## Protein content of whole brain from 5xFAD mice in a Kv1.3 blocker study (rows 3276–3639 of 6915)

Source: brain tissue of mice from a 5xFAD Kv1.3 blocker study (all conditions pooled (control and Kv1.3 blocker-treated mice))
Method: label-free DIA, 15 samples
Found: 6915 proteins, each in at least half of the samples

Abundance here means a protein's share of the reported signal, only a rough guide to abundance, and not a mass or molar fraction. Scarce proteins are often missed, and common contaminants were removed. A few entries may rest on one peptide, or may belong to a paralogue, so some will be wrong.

rank	gene	protein	amount (ppm)	seen in
3276	Gramd1b	Protein Aster-B	20	15/15
3277	Smap	Small acidic protein	20	15/15
3278	Hace1	E3 ubiquitin-protein ligase HACE1	20	15/15
3279	Ythdc2	3'-5' RNA helicase YTHDC2	20	15/15
3280	Rab9a	Ras-related protein Rab-9A	20	15/15
3281	Pls1	Plastin-1	20	15/15
3282	Prkab2	5'-AMP-activated protein kinase subunit beta-2	20	15/15
3283	Hip1	Huntingtin-interacting protein 1	20	15/15
3284	Adrb2	Beta-2 adrenergic receptor	20	15/15
3285	Gspt2	Eukaryotic peptide chain release factor GTP-binding subunit ERF3B	20	15/15
3286	Msto1	Protein misato homolog 1	20	15/15
3287	Rab2b	Ras-related protein Rab-2B	20	15/15
3288	Celf4	CUGBP Elav-like family member 4	20	15/15
3289	Il34	Interleukin-34	20	15/15
3290	Cnih3	Protein cornichon homolog 3	20	14/15
3291	Snx30	Sorting nexin-30	20	15/15
3292	Atrx	Transcriptional regulator ATRX	20	15/15
3293	Fam114a2	Protein FAM114A2	20	15/15
3294	Pcm1	Pericentriolar material 1 protein	20	15/15
3295	Fmn2	Formin-2	20	15/15
3296	Dek	Protein DEK	20	15/15
3297	Ccdc92	Coiled-coil domain-containing protein 92	20	15/15
3298	Hs1bp3	HCLS1-binding protein 3	20	15/15
3299	Ccdc177	Coiled-coil domain-containing protein 177	20	15/15
3300	Drg1	Developmentally-regulated GTP-binding protein 1	20	15/15
3301	Gsdme	Gasdermin-E	20	15/15
3302	Ift22	Intraflagellar transport protein 22 homolog	20	15/15
3303	Pir	Pirin	20	15/15
3304	Tns1	Tensin-1	20	15/15
3305	Pak5	Serine/threonine-protein kinase PAK 5	20	15/15
3306	Stx16	Syntaxin-16	20	15/15
3307	Slc22a17	Solute carrier family 22 member 17	20	15/15
3308	Cept1	Choline/ethanolaminephosphotransferase 1	20	15/15
3309	Dap3	Small ribosomal subunit protein mS29	20	15/15
3310	Tcof1	Treacle protein	20	15/15
3311	Itga1	Integrin alpha-1	20	15/15
3312	Dus2	tRNA-dihydrouridine(20) synthase [NAD(P)+]-like	20	15/15
3313	Spire1	Protein spire homolog 1	20	15/15
3314	Atg4b	Cysteine protease ATG4B	20	15/15
3315	Pank4	4'-phosphopantetheine phosphatase	20	15/15
3316	Neo1	Neogenin	20	15/15
3317	Edc4	Enhancer of mRNA-decapping protein 4	20	15/15
3318	Gnmt	Glycine N-methyltransferase	20	15/15
3319	Aprt	Adenine phosphoribosyltransferase	20	15/15
3320	Cpeb3	Cytoplasmic polyadenylation element-binding protein 3	20	15/15
3321	Ccdc22	Coiled-coil domain-containing protein 22	20	15/15
3322	Sh2d5	SH2 domain-containing protein 5	20	15/15
3323	Ttll12	Tubulin--tyrosine ligase-like protein 12	20	15/15
3324	Xkr4	XK-related protein 4	20	15/15
3325	Zranb2	Zinc finger Ran-binding domain-containing protein 2	20	15/15
3326	Trim25	E3 ubiquitin/ISG15 ligase TRIM25	20	15/15
3327	Tesc	Calcineurin B homologous protein 3	20	15/15
3328	Acot8	Acyl-coenzyme A thioesterase 8	20	15/15
3329	Cbx1	Chromobox protein homolog 1	20	15/15
3330	Kctd13	BTB/POZ domain-containing adapter for CUL3-mediated RhoA degradation protein 1	20	15/15
3331	Nek2	Serine/threonine-protein kinase Nek2	20	15/15
3332	Plxna2	Plexin-A2	20	15/15
3333	Srp9	Signal recognition particle 9 kDa protein	20	15/15
3334	Ccar1	Cell division cycle and apoptosis regulator protein 1	20	15/15
3335	Aplp2	Amyloid beta precursor like protein 2	20	15/15
3336	Tmem47	Transmembrane protein 47	20	15/15
3337	Uqcc2	Ubiquinol-cytochrome c reductase complex assembly factor 2	19	15/15
3338	Cuedc2	CUE domain-containing protein 2	19	15/15
3339	Hspa13	Heat shock 70 kDa protein 13	19	15/15
3340	Slc6a3	Sodium-dependent dopamine transporter	19	11/15
3341	Washc3	WASH complex subunit 3	19	15/15
3342	Lmbrd1	Lysosomal cobalamin transport escort protein LMBD1	19	14/15
3343	Adam33	Disintegrin and metalloproteinase domain-containing protein 33	19	15/15
3344	U2af1	Splicing factor U2AF 35 kDa subunit	19	15/15
3345	Ldb2	LIM domain-binding protein 2	19	9/15
3346	Nid1	Nidogen-1	19	15/15
3347	Lemd3	Inner nuclear membrane protein Man1	19	15/15
3348	Slitrk5	SLIT and NTRK-like protein 5	19	15/15
3349	Nme3	Nucleoside diphosphate kinase 3	19	15/15
3350	Aacs	Acetoacetyl-CoA synthetase	19	15/15
3351	Triqk	Triple QxxK/R motif-containing protein	19	15/15
3352	Ppm1b	Protein phosphatase 1B	19	15/15
3353	Rimoc1	RAB7A-interacting MON1-CCZ1 complex subunit 1	19	15/15
3354	Pmf1	Polyamine-modulated factor 1	19	15/15
3355	Dpp8	Dipeptidyl peptidase 8	19	15/15
3356	Ipo4	Importin-4	19	15/15
3357	Nop58	Nucleolar protein 58	19	15/15
3358	Papss1	Bifunctional 3'-phosphoadenosine 5'-phosphosulfate synthase 1	19	15/15
3359	Borcs5	BLOC-1-related complex subunit 5	19	15/15
3360	Npy6r	Neuropeptide Y receptor type 6	19	15/15
3361	Lrrc40	Leucine-rich repeat-containing protein 40	19	15/15
3362	Prrc2a	Protein PRRC2A	19	15/15
3363	Actl6b	Actin-like protein 6B	19	15/15
3364	Hnrnpul1	Heterogeneous nuclear ribonucleoprotein U-like protein 1	19	15/15
3365	Isy1	Pre-mRNA-splicing factor ISY1 homolog	19	15/15
3366	Atg16l1	Autophagy-related protein 16-1	19	15/15
3367	Kdm1a	Lysine-specific histone demethylase 1A	19	15/15
3368	Tmem50b	Transmembrane protein 50B	19	15/15
3369	Cpne7	Copine-7	19	15/15
3370	Ca7	Carbonic anhydrase 7	19	15/15
3371	Osbp2	Oxysterol-binding protein 2	19	15/15
3372	Srsf4	Serine/arginine-rich splicing factor 4	19	15/15
3373	Abcd2	ATP-binding cassette sub-family D member 2	19	15/15
3374	Col1a2	Collagen alpha-2(I) chain	19	15/15
3375	Nudcd2	NudC domain-containing protein 2	19	15/15
3376	Gpcpd1	Glycerophosphocholine phosphodiesterase GPCPD1	19	15/15
3377	Glb1	Beta-galactosidase	19	15/15
3378	Mrpl55	Large ribosomal subunit protein mL55	19	15/15
3379	Capg	Macrophage-capping protein	19	15/15
3380	Scg3	Secretogranin-3	19	15/15
3381	Prrc2c	Protein PRRC2C	19	15/15
3382	Os9	Protein OS-9	19	15/15
3383	Stard10	START domain-containing protein 10	19	15/15
3384	Asxl1	Polycomb group protein ASXL1	19	15/15
3385	Tmem63b	Mechanosensitive cation channel TMEM63B	19	15/15
3386	Sgpl1	Sphingosine-1-phosphate lyase 1	19	15/15
3387	Bnip3	BCL2/adenovirus E1B 19 kDa protein-interacting protein 3	19	15/15
3388	Smug1	Single-strand selective monofunctional uracil DNA glycosylase	19	15/15
3389	Ptgs1	Prostaglandin G/H synthase 1	19	15/15
3390	Ccz1	Vacuolar fusion protein CCZ1 homolog	19	15/15
3391	Syt6	Synaptotagmin-6	19	15/15
3392	Nrbp1	Nuclear receptor-binding protein	19	15/15
3393	Msi2	RNA-binding protein Musashi homolog 2	19	15/15
3394	Camsap1	Calmodulin-regulated spectrin-associated protein 1	19	15/15
3395	Mrps30	Large ribosomal subunit protein mL65	19	15/15
3396	Rmdn1	Regulator of microtubule dynamics protein 1	19	15/15
3397	F3	Tissue factor	19	15/15
3398	Rbm10		19	15/15
3399	Brcc3	Lys-63-specific deubiquitinase BRCC36	19	15/15
3400	Pfdn1	Prefoldin subunit 1	19	15/15
3401	Tut7	Terminal uridylyltransferase 7	19	15/15
3402	Iqgap2	Ras GTPase-activating-like protein IQGAP2	19	15/15
3403	Vamp4	Vesicle-associated membrane protein 4	19	15/15
3404	Mios	GATOR2 complex protein MIOS	19	15/15
3405	Sugct	Succinyl-CoA:glutarate CoA-transferase	19	13/15
3406	Entpd1	Ectonucleoside triphosphate diphosphohydrolase 1	19	15/15
3407	Enpp6	Glycerophosphocholine cholinephosphodiesterase ENPP6	19	15/15
3408	Tax1bp1	Tax1-binding protein 1 homolog	19	15/15
3409	Baalc	Brain and acute leukemia cytoplasmic protein	19	14/15
3410	Armcx2	Armadillo repeat-containing X-linked protein 2	19	15/15
3411	Cog7	Conserved oligomeric Golgi complex subunit 7	19	15/15
3412	Gemin8	Gem-associated protein 8	19	15/15
3413	Prkci	Protein kinase C iota type	19	15/15
3414	Sema4a	Semaphorin-4A	19	15/15
3415	Dcakd	Dephospho-CoA kinase domain-containing protein	19	15/15
3416	Bclaf1	Bcl-2-associated transcription factor 1	19	15/15
3417	Rpusd2	Pseudouridylate synthase RPUSD2	19	13/15
3418	Srpra	Signal recognition particle receptor subunit alpha	19	15/15
3419	Larp4	La-related protein 4	19	15/15
3420	Haghl	Hydroxyacylglutathione hydrolase-like protein	19	15/15
3421	Bcl2l1	Bcl-2-like protein 1	19	15/15
3422	Aimp2	Aminoacyl tRNA synthase complex-interacting multifunctional protein 2	19	15/15
3423	Iqgap1	Ras GTPase-activating-like protein IQGAP1	18	15/15
3424	RtcA	RNA 3'-terminal phosphate cyclase	18	15/15
3425	Mapk8	Mitogen-activated protein kinase 8	18	15/15
3426	Evl	Ena/VASP-like protein	18	15/15
3427	Tamalin	General receptor for phosphoinositides 1-associated scaffold protein	18	15/15
3428	Emc4	ER membrane protein complex subunit 4	18	15/15
3429	Tjp2	Tight junction protein 2	18	15/15
3430	Ppp2r2c	Serine/threonine-protein phosphatase 2A 55 kDa regulatory subunit B gamma isoform	18	15/15
3431	Pdlim4	PDZ and LIM domain protein 4	18	15/15
3432	Chchd4	Mitochondrial intermembrane space import and assembly protein 40	18	15/15
3433	Pon2	Serum paraoxonase/arylesterase 2	18	15/15
3434	Mrps22	Small ribosomal subunit protein mS22	18	15/15
3435	Pabpn1	Polyadenylate-binding protein 2	18	15/15
3436	Sec24a	Protein transport protein Sec24A	18	15/15
3437	Cog5	Conserved oligomeric Golgi complex subunit 5	18	15/15
3438	Carm1	Histone-arginine methyltransferase CARM1	18	15/15
3439	Nufip2	FMR1-interacting protein NUFIP2	18	15/15
3440	Akt1	RAC-alpha serine/threonine-protein kinase	18	15/15
3441	Becn1	Beclin-1	18	15/15
3442	Ctps1	CTP synthase 1	18	15/15
3443	Rhot2	Mitochondrial Rho GTPase 2	18	15/15
3444	Slc4a8	Electroneutral sodium bicarbonate exchanger 1	18	15/15
3445	Slc25a44	Solute carrier family 25 member 44	18	15/15
3446	Acy1	Aminoacylase-1	18	15/15
3447	Rab30	Ras-related protein Rab-30	18	15/15
3448	Rbck1	RanBP-type and C3HC4-type zinc finger-containing protein 1	18	15/15
3449	Npc1	NPC intracellular cholesterol transporter 1	18	15/15
3450	Slc35f6	Solute carrier family 35 member F6	18	15/15
3451	Washc2	WASH complex subunit 2	18	15/15
3452	Evpl	Envoplakin	18	15/15
3453	Rnps1	RNA-binding protein with serine-rich domain 1	18	15/15
3454	Slc20a2	Sodium-dependent phosphate transporter 2	18	15/15
3455	Atg9a	Autophagy-related protein 9A	18	15/15
3456	Grn	Progranulin	18	15/15
3457	Naprt	Nicotinate phosphoribosyltransferase	18	15/15
3458	Chmp3	Charged multivesicular body protein 3	18	15/15
3459	Wdr26	WD repeat-containing protein 26	18	15/15
3460	Eps15	Epidermal growth factor receptor substrate 15	18	15/15
3461	Yif1b	Protein YIF1B	18	15/15
3462	Tgm2	Protein-glutamine gamma-glutamyltransferase 2	18	15/15
3463	Fmnl1	Formin-like protein 1	18	15/15
3464	Pkig	cAMP-dependent protein kinase inhibitor gamma	18	15/15
3465	Itgb2	Integrin beta-2	18	15/15
3466	Gjc3	Gap junction gamma-3 protein	18	15/15
3467	Mbnl2	Muscleblind-like protein 2	18	15/15
3468	Daam2	Disheveled-associated activator of morphogenesis 2	18	15/15
3469	Kiaa1671	Uncharacterized protein KIAA1671	18	15/15
3470	Tusc2	Tumor suppressor candidate 2	18	15/15
3471	Gemin5	Gem-associated protein 5	18	15/15
3472	Mprip	Myosin phosphatase Rho-interacting protein	18	15/15
3473	Ccdc85a	Coiled-coil domain-containing protein 85A	18	15/15
3474	Slc25a14	Brain mitochondrial carrier protein 1	18	15/15
3475	Cers1	Ceramide synthase 1	18	15/15
3476	Mlst8	Target of rapamycin complex subunit LST8	18	15/15
3477	Snrpf	Small nuclear ribonucleoprotein F	18	15/15
3478	S100a9	Protein S100-A9	18	11/15
3479	Cldnd1	Claudin domain-containing protein 1	18	15/15
3480	Tmem235	Transmembrane protein 235	18	15/15
3481	Xpo5	Exportin-5	18	15/15
3482	Cadps2	Calcium-dependent secretion activator 2	18	15/15
3483	Agrn	Agrin	18	15/15
3484	Col4a2	Collagen alpha-2(IV) chain	18	15/15
3485	Renbp	N-acylglucosamine 2-epimerase	18	15/15
3486	Fbxo6	F-box only protein 6	18	15/15
3487	Rbm28	RNA-binding protein 28	18	15/15
3488	Gusb	Beta-glucuronidase	18	15/15
3489	Pcnp	PEST proteolytic signal-containing nuclear protein	18	15/15
3490	Surf4	Surfeit locus protein 4	18	15/15
3491	Selenot	Thioredoxin reductase-like selenoprotein T	18	15/15
3492	Kctd1	BTB/POZ domain-containing protein KCTD1	18	14/15
3493	Tomm6	Mitochondrial import receptor subunit TOM6 homolog	18	15/15
3494	Dock10	Dedicator of cytokinesis protein 10	18	15/15
3495	Cbarp	Voltage-dependent calcium channel beta subunit-associated regulatory protein	18	15/15
3496	Emb	Embigin	18	15/15
3497	Rnf126	E3 ubiquitin-protein ligase RNF126	18	15/15
3498	Arih1	E3 ubiquitin-protein ligase ARIH1	18	15/15
3499	Efnb3	Ephrin-B3	18	15/15
3500	Hsd17b7	3-keto-steroid reductase/17-beta-hydroxysteroid dehydrogenase 7	18	15/15
3501	Ckap4	Cytoskeleton-associated protein 4	18	15/15
3502	Top2b	DNA topoisomerase 2-beta	18	15/15
3503	Abhd4	(Lyso)-N-acylphosphatidylethanolamine lipase	18	15/15
3504	Elp1	Elongator complex protein 1	18	15/15
3505	Cstf3	Cleavage stimulation factor subunit 3	18	15/15
3506	Vps25	Vacuolar protein-sorting-associated protein 25	18	15/15
3507	Ca8	Carbonic anhydrase-related protein	18	15/15
3508	Rnf7	RING-box protein 2	18	15/15
3509	Nqo2	Ribosyldihydronicotinamide dehydrogenase [quinone]	18	15/15
3510	Brinp1	BMP/retinoic acid-inducible neural-specific protein 1	18	15/15
3511	Atoh8	Transcription factor Atoh8	18	15/15
3512	Stap2	Signal-transducing adaptor protein 2	18	15/15
3513	Thrsp	Thyroid hormone-inducible hepatic protein	18	11/15
3514	Lima1	LIM domain and actin-binding protein 1	18	15/15
3515	Ttyh2	Protein tweety homolog 2	18	15/15
3516	Tex264	Testis-expressed protein 264 homolog	18	15/15
3517	Snf8	Vacuolar-sorting protein SNF8	18	15/15
3518	Syap1	Synapse-associated protein 1	18	15/15
3519	Vmp1	Vacuole membrane protein 1	18	15/15
3520	Efna2	Ephrin-A2	18	15/15
3521	Pdyn	Proenkephalin-B	17	13/15
3522	Cmip	C-Maf-inducing protein	17	15/15
3523	Akr1d1	Aldo-keto reductase family 1 member D1	17	15/15
3524	Flad1	FAD synthase	17	15/15
3525	Tiam1	Rho guanine nucleotide exchange factor TIAM1	17	15/15
3526	Apc	Adenomatous polyposis coli protein	17	15/15
3527	Lss	Lanosterol synthase	17	15/15
3528	Snrpc	U1 small nuclear ribonucleoprotein C	17	15/15
3529	Ccdc93	Coiled-coil domain-containing protein 93	17	15/15
3530	Scfd1	Sec1 family domain-containing protein 1	17	15/15
3531	Armc8	Armadillo repeat-containing protein 8	17	15/15
3532	Mcm3ap	Germinal-center associated nuclear protein	17	15/15
3533	Tmed5	Transmembrane emp24 domain-containing protein 5	17	15/15
3534	Fam171b	Protein FAM171B	17	15/15
3535	Rac3	Ras-related C3 botulinum toxin substrate 3	17	15/15
3536	Ttpal	Alpha-tocopherol transfer protein-like	17	15/15
3537	Atp11b	Phospholipid-transporting ATPase IF	17	14/15
3538	Sash1	SAM and SH3 domain-containing protein 1	17	15/15
3539	Specc1	Cytospin-B	17	15/15
3540	Txndc9	Thioredoxin domain-containing protein 9	17	15/15
3541	Glmn	Glomulin	17	15/15
3542	Fcgrt	IgG receptor FcRn large subunit p51	17	15/15
3543	Lmbrd2	G-protein coupled receptor-associated protein LMBRD2	17	15/15
3544	Chmp1b1	Charged multivesicular body protein 1B1	17	15/15
3545	Chn1	N-chimaerin	17	15/15
3546	Ldah	Lipid droplet-associated hydrolase	17	15/15
3547	Itgb8	Integrin beta-8	17	15/15
3548	Nudt19	Acyl-coenzyme A diphosphatase NUDT19	17	15/15
3549	Spock3	Testican-3	17	15/15
3550	Snx32	Sorting nexin-32	17	15/15
3551	Sez6l	Seizure 6-like protein	17	15/15
3552	Tinagl1	Tubulointerstitial nephritis antigen-like	17	15/15
3553	Wnk1	Serine/threonine-protein kinase WNK1	17	15/15
3554	Nipal3	NIPA-like protein 3	17	15/15
3555	Nat14	Probable N-acetyltransferase 14	17	15/15
3556	Ptk7	Inactive tyrosine-protein kinase 7	17	15/15
3557	Lsm3	U6 snRNA-associated Sm-like protein LSm3	17	15/15
3558	Tmem222	Transmembrane protein 222	17	15/15
3559	Stk11	Serine/threonine-protein kinase STK11	17	15/15
3560	Mob2	MOB kinase activator 2	17	15/15
3561	Setd1b	Histone-lysine N-methyltransferase SETD1B	17	14/15
3562	Adgrl4	Adhesion G protein-coupled receptor L4	17	14/15
3563	Fxr2	RNA-binding protein FXR2	17	15/15
3564	Pacs2	Phosphofurin acidic cluster sorting protein 2	17	15/15
3565	Kdsr	3-ketodihydrosphingosine reductase	17	15/15
3566	Csnk1g2	Casein kinase I isoform gamma-2	17	15/15
3567	Phactr3	Phosphatase and actin regulator 3	17	15/15
3568	Nudt5	ADP-sugar pyrophosphatase	17	15/15
3569	Kcnc1	Voltage-gated potassium channel KCNC1	17	15/15
3570	Rras	Ras-related protein R-Ras	17	15/15
3571	Abca1	Phospholipid-transporting ATPase ABCA1	17	15/15
3572	Emc3	ER membrane protein complex subunit 3	17	15/15
3573	Prkra	Interferon-inducible double-stranded RNA-dependent protein kinase activator A	17	15/15
3574	Cntnap4	Contactin-associated protein-like 4	17	15/15
3575	Porcn	Protein-serine O-palmitoleoyltransferase porcupine	17	15/15
3576	Wdr5	WD repeat-containing protein 5	17	15/15
3577	Lmtk3	Serine/threonine-protein kinase LMTK3	17	15/15
3578	Mfap3l	Microfibrillar-associated protein 3-like	17	15/15
3579	Ppp1r1a	Protein phosphatase 1 regulatory subunit 1A	17	15/15
3580	Usp20	Ubiquitin carboxyl-terminal hydrolase 20	17	15/15
3581	Tnpo1	Transportin-1	17	15/15
3582	Chm	Rab proteins geranylgeranyltransferase component A 1	17	15/15
3583	Fam234b	Protein FAM234B	17	15/15
3584	Svip	Small VCP/p97-interacting protein	17	14/15
3585	Tbc1d17	TBC1 domain family member 17	17	15/15
3586	Cdh10	Cadherin-10	17	15/15
3587	Prelp	Prolargin	17	15/15
3588	Hectd3	E3 ubiquitin-protein ligase HECTD3	17	15/15
3589	Abhd14b	Putative protein-lysine deacylase ABHD14B	17	15/15
3590	Hccs	Holocytochrome c-type synthase	17	15/15
3591	Polr2c	DNA-directed RNA polymerase II subunit RPB3	17	15/15
3592	Mrps9	Small ribosomal subunit protein uS9m	17	15/15
3593	Ccdc6	Coiled-coil domain-containing protein 6	17	15/15
3594	Pgghg	Protein-glucosylgalactosylhydroxylysine glucosidase	17	15/15
3595	Tmem38a	Trimeric intracellular cation channel type A	17	15/15
3596	Ccdc124	Coiled-coil domain-containing protein 124	17	15/15
3597	Ncln	BOS complex subunit NCLN	17	15/15
3598	Acbd3	Golgi resident protein GCP60	17	15/15
3599	Prkaa1	5'-AMP-activated protein kinase catalytic subunit alpha-1	17	15/15
3600	Traf3	TNF receptor-associated factor 3	16	15/15
3601	Top1	DNA topoisomerase 1	16	15/15
3602	Lman2l	VIP36-like protein	16	15/15
3603	Nt5c2	Cytosolic purine 5'-nucleotidase	16	15/15
3604	Taok2	Serine/threonine-protein kinase TAO2	16	15/15
3605	Gucy1a1	Guanylate cyclase soluble subunit alpha-1	16	15/15
3606	Naa30	N-alpha-acetyltransferase 30	16	15/15
3607	Mib2	E3 ubiquitin-protein ligase MIB2	16	15/15
3608	Rnf31	E3 ubiquitin-protein ligase RNF31	16	15/15
3609	Bcl7a	B-cell CLL/lymphoma 7 protein family member A	16	15/15
3610	Syt13	Synaptotagmin-13	16	15/15
3611	Fsd1l	FSD1-like protein	16	15/15
3612	Ncoa5	Nuclear receptor coactivator 5	16	15/15
3613	Erlin1	Erlin-1	16	15/15
3614	Hmgn2	Non-histone chromosomal protein HMG-17	16	15/15
3615	Bola3	BolA-like protein 3	16	12/15
3616	Abcf2	ATP-binding cassette sub-family F member 2	16	15/15
3617	Xiap	E3 ubiquitin-protein ligase XIAP	16	14/15
3618	Eif2b4	Translation initiation factor eIF2B subunit delta	16	15/15
3619	Gdap2	Ganglioside-induced differentiation-associated protein 2	16	15/15
3620	Grip1	Glutamate receptor-interacting protein 1	16	15/15
3621	Bfar	Bifunctional apoptosis regulator	16	15/15
3622	Ap1s2	AP-1 complex subunit sigma-2	16	15/15
3623	Pdcl3	Phosducin-like protein 3	16	15/15
3624	Kpna1	Importin subunit alpha-5	16	15/15
3625	Elfn1	Protein ELFN1	16	15/15
3626	Itch	E3 ubiquitin-protein ligase Itchy	16	15/15
3627	Cic	Protein capicua homolog	16	15/15
3628	Pex11b	Peroxisomal membrane protein 11B	16	15/15
3629	Bcar1	Breast cancer anti-estrogen resistance protein 1	16	15/15
3630	Nudt16	U8 snoRNA-decapping enzyme	16	15/15
3631	Mon2	Protein MON2 homolog	16	15/15
3632	Abl2	Tyrosine-protein kinase ABL2	16	15/15
3633	Bltp1	Bridge-like lipid transfer protein family member 1	16	15/15
3634	Ppp2r5b	Serine/threonine-protein phosphatase 2A 56 kDa regulatory subunit beta isoform	16	15/15
3635	Tbc1d14	TBC1 domain family member 14	16	15/15
3636	Pym1	Partner of Y14 and mago	16	15/15
3637	Mrps17	Small ribosomal subunit protein uS17m	16	15/15
3638	Lman1	Protein ERGIC-53	16	15/15
3639	Ntaq1	Protein N-terminal glutamine amidohydrolase	16	15/15